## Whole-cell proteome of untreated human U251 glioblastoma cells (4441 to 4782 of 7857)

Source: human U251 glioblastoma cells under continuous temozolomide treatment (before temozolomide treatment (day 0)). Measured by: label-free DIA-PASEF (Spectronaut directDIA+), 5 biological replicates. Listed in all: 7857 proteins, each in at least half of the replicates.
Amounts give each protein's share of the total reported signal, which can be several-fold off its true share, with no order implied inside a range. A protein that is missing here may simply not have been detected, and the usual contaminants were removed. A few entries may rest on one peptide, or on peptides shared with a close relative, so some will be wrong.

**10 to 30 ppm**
ABITRAM [Q9NX38]
ACAD11 [Q709F0]
ACSF2 [Q96CM8]
ACTN2 [P35609]
AFTPH [Q6ULP2]
AGO3 [Q9H9G7]
AGPAT2 [O15120]
AKAP17A [Q02040]
AKR1C3 [P42330]
AKT3 [Q9Y243]
ALG1 [Q9BT22]
AMOT [Q4VCS5]
ANAPC10 [Q9UM13]
ANAPC15 [P60006]
ANAPC5 [Q9UJX4]
ANKRD28 [O15084]
ANKRD44 [Q8N8A2]
AP4M1 [O00189]
ARB2A [Q8WUF8]
ARFGEF2 [Q9Y6D5]
ARHGAP32 [A7KAX9]
ARID4B [Q4LE39]
ASAP1 [Q9ULH1]
ASMTL [O95671]
ATAD1 [Q8NBU5]
ATF7IP [Q6VMQ6]
ATG101 [Q9BSB4]
ATG7 [O95352]
ATP6V0A2 [Q9Y487]
ATP9B [O43861]
ATPAF1 [Q5TC12]
BAG4 [O95429]
BCAP29 [Q9UHQ4]
BCS1L [Q9Y276]
BLOC1S4 [Q9NUP1]
BMP2K [Q9NSY1]
BRD2 [P25440]
BUB1B [O60566]
C19orf47 [Q8N9M1]
C9orf78 [Q9NZ63]
CANT1 [Q8WVQ1]
CBLB [Q13191]
CC2D1B [Q5T0F9]
CCNDBP1 [O95273]
CCNT1 [O60563]
CDYL [Q9Y232]
CENPE [Q02224]
CEP43 [O95684]
CFAP141 [Q5VU69]
CFDP1 [Q9UEE9]
CHCHD5 [Q9BSY4]
CHEK2 [O96017]
CHMP7 [Q8WUX9]
CHTF8 [P0CG13]
CHURC1 [Q8WUH1]
CIR1 [Q86X95]
CKAP2 [Q8WWK9]
CLDND1 [Q9NY35]
CLK2 [P49760]
CMTM4 [Q8IZR5]
CMTR2 [Q8IYT2]
CNOT9 [Q92600]
COA1 [Q9GZY4]
COG1 [Q8WTW3]
COG2 [Q14746]
COIL [P38432]
COL12A1 [Q99715]
COL18A1 [P39060]
COPS6 [Q7L5N1]
COQ9 [O75208]
CPNE2 [Q96FN4]
CRYL1 [Q9Y2S2]
CSNK1A1 [P48729]
CTDNEP1 [O95476]
CTU1 [Q7Z7A3]
CUEDC2 [Q9H467]
CUX1 [P39880]
DAG1 [Q14118]
DDX52 [Q9Y2R4]
DEGS1 [O15121]
DENND2A [Q9ULE3]
DHRS11 [Q6UWP2]
DHX40 [Q8IX18]
DLGAP4 [Q9Y2H0]
DNASE1L1 [P49184]
DNTTIP2 [Q5QJE6]
DOCK9 [Q9BZ29]
DPY19L1 [Q2PZI1]
DPYD [Q12882]
DSCC1 [Q9BVC3]
EHMT1 [Q9H9B1]
EIF1AD [Q8N9N8]
EIF2B3 [Q9NR50]
EIF5A2 [Q9GZV4]
EP400 [Q96L91]
ERBB2 [P04626]
ERCC1 [P07992]
ERCC4 [Q92889]
ESCO2 [Q56NI9]
EXD2 [Q9NVH0]
EXOC5 [O00471]
EXTL3 [O43909]
FAIM [Q9NVQ4]
FANCD2 [Q9BXW9]
FANCL [Q9NW38]
FBLIM1 [Q8WUP2]
FDX2 [Q6P4F2]
FOCAD [Q5VW36]
GABARAP [O95166]
GALNT11 [Q8NCW6]
GAPDHS [O14556]
GCC1 [Q96CN9]
GCSH [P23434]
GEMIN2 [O14893]
GGA2 [Q9UJY4]
GGT7 [Q9UJ14]
GKAP1 [Q5VSY0]
GMEB2 [Q9UKD1]
GMNN [O75496]
GPC1 [P35052]
GRM8/GRM6/GRM4 [O00222]
GRN [P28799]
HAUS4 [Q9H6D7]
HDAC6 [Q9UBN7]
HERC2 [O95714]
HINT3 [Q9NQE9]
HIRA [P54198]
HLA-B [P01889]
HLCS [P50747]
HNRNPA0 [Q13151]
HYCC1 [Q9BYI3]
IAH1 [Q2TAA2]
IFITM3 [Q01628]
IKBKE [Q14164]
INPP5A [Q14642]
IRAK4 [Q9NWZ3]
ITM2B [Q9Y287]
KANK1 [Q14678]
KAT14 [Q9H8E8]
KATNA1 [O75449]
KBTBD6 [Q86V97]
KCTD15 [Q96SI1]
KDM1B [Q8NB78]
KHDC4 [Q7Z7F0]
KIAA0930 [Q6ICG6]
KLHL22 [Q53GT1]
KLHL26 [Q53HC5]
KNOP1 [Q1ED39]
LHPP [Q9H008]
MAN2A1 [Q16706]
MARK1 [Q9P0L2]
MAX [P61244]
MB21D2 [Q8IYB1]
MECP2 [P51608]
MED8 [Q96G25]
MEF2D [Q14814]
MEN1 [O00255]
METTL5 [Q9NRN9]
MGAT2 [Q10469]
MIA2 [Q96PC5]
MLYCD [O95822]
MMTAG2 [Q9BU76]
MORC3 [Q14149]
MRPS24 [Q96EL2]
MRS2 [Q9HD23]
MSTO1 [Q9BUK6]
MTG2 [Q9H4K7]
MTMR9 [Q96QG7]
MTPAP [Q9NVV4]
MTX2 [O75431]
MUTYH [Q9UIF7]
MYCBP2 [O75592]
MYD88 [Q99836]
MYT1L [Q9UL68]
NDUFA2 [O43678]
NFKB2 [Q00653]
NFYC [Q13952]
NKAP [Q8N5F7]
NOL8 [Q76FK4]
NR2F6 [P10588]
NVL [O15381]
OARD1 [Q9Y530]
ORC4 [O43929]
OXNAD1 [Q96HP4]
OXR1 [Q8N573]
PACC1 [Q9H813]
PARP10 [Q53GL7]
PATL1 [Q86TB9]
PAWR [Q96IZ0]
PCCB [P05166]
PCF11 [O94913]
PCM1 [Q15154]
PDCD2L [Q9BRP1]
PDZD11 [Q5EBL8]
PDZRN3 [Q9UPQ7]
PGGHG [Q32M88]
PHC2 [Q8IXK0]
PHF14 [O94880]
PI4KB [Q9UBF8]
PIGBOS1 [A0A0B4J2F0]
PIGX [Q8TBF5]
PIK3R2 [O00459]
POLR3G [O15318]
POLR3K [Q9Y2Y1]
POP4 [O95707]
PPCS [Q9HAB8]
PPP3CB [P16298]
PPP6R1 [Q9UPN7]
PRKAB1 [Q9Y478]
PRKACA [P17612]
PRKAR2B [P31323]
PRNP [P04156]
PTAR1 [Q7Z6K3]
PTGR2 [Q8N8N7]
PTPRZ1 [P23471]
RAD51 [Q06609]
RAP1A [P62834]
RAPGEF6 [Q8TEU7]
RBCK1 [Q9BYM8]
RBM4B [Q9BQ04]
RBMX2 [Q9Y388]
RCHY1 [Q96PM5]
RDH10 [Q8IZV5]
RDH14 [Q9HBH5]
REEP3 [Q6NUK4]
REEP6 [Q96HR9]
RGS10 [O43665]
RICTOR [Q6R327]
RING1 [Q06587]
RIOK2 [Q9BVS4]
RNASEH2B [Q5TBB1]
RP2 [O75695]
RPP40 [O75818]
RRP8 [O43159]
RSBN1L [Q6PCB5]
SAMD1 [Q6SPF0]
SCAMP2 [O15127]
SDC1 [P18827]
SEC22A [Q96IW7]
SEC61A2 [Q9H9S3]
SEL1L [Q9UBV2]
SFXN2 [Q96NB2]
SHKBP1 [Q8TBC3]
SHPK [Q9UHJ6]
SIKE1 [Q9BRV8]
SIPA1L3 [O60292]
SIRT3 [Q9NTG7]
SKP2 [Q13309]
SLC11A2 [P49281]
SLC25A18 [Q9H1K4]
SLC35A3 [Q9Y2D2]
SLC35E1 [Q96K37]
SLC67A1 [Q96BI1]
SLC9A6 [Q92581]
SMG1 [Q96Q15]
SMPD4 [Q9NXE4]
SNAPC4 [Q5SXM2]
SNIP1 [Q8TAD8]
SNX19 [Q92543]
SPAG5 [Q96R06]
SPRYD7 [Q5W111]
SRD5A3 [Q9H8P0]
SRFBP1 [Q8NEF9]
SRGAP3 [O43295]
STK10 [O94804]
STK17A [Q9UEE5]
STXBP4 [Q6ZWJ1]
SURF1 [Q15526]
SVIL [O95425]
SYNGR1 [O43759]
TAF4 [O00268]
TAF5 [Q15542]
TANK [Q92844]
TASOR [Q9UK61]
TBC1D17 [Q9HA65]
TBPL1 [P62380]
TCF20 [Q9UGU0]
TDRP [Q86YL5]
THADA [Q6YHU6]
THAP11 [Q96EK4]
TIMM10B [Q9Y5J6]
TLK2 [Q86UE8]
TM9SF1 [O15321]
TMED1 [Q13445]
TMEM109 [Q9BVC6]
TMEM126A [Q9H061]
TMEM177 [Q53S58]
TMEM223 [A0PJW6]
TMEM30A [Q9NV96]
TMEM35B [Q8NCS4]
TMEM38B [Q9NVV0]
TMEM41B [Q5BJD5]
TMEM63A [O94886]
TMUB2 [Q71RG4]
TNPO2 [O14787]
TOPBP1 [Q92547]
TP53BP2 [Q13625]
TPRKB [Q9Y3C4]
TRAF2 [Q12933]
TRAFD1 [O14545]
TRAPPC6B [Q86SZ2]
TRMT11 [Q7Z4G4]
TRUB2 [O95900]
TSEN54 [Q7Z6J9]
TSR3 [Q9UJK0]
TTC38 [Q5R3I4]
TTC5 [Q8N0Z6]
TUFT1 [Q9NNX1]
TXN2 [Q99757]
TXNDC15 [Q96J42]
TYW3 [Q6IPR3]
UAP1L1 [Q3KQV9]
UBE2D1 [P51668]
UBL5 [Q9BZL1]
UBR7 [Q8N806]
UCK1 [Q9HA47]
UHRF2 [Q96PU4]
UQCC2 [Q9BRT2]
USE1 [Q9NZ43]
UTP25 [Q68CQ4]
VARS2 [Q5ST30]
VMA22 [Q96NT0]
VPS18 [Q9P253]
WDFY1 [Q8IWB7]
WDR45B [Q5MNZ6]
WDR91 [A4D1P6]
WDTC1 [Q8N5D0]
XPC [Q01831]
XPO6 [Q96QU8]
YIPF6 [Q96EC8]
YRDC [Q86U90]
ZC3H7A [Q8IWR0]
ZCCHC17 [Q9NP64]
ZDHHC3 [Q9NYG2]
ZFPL1 [O95159]
ZHX2 [Q9Y6X8]
ZNF532 [Q9HCE3]
ZNF579 [Q8NAF0]
ZNF791 [Q3KP31]
ZNFX1 [Q9P2E3]
ZWINT [O95229]
ZYG11B [Q9C0D3]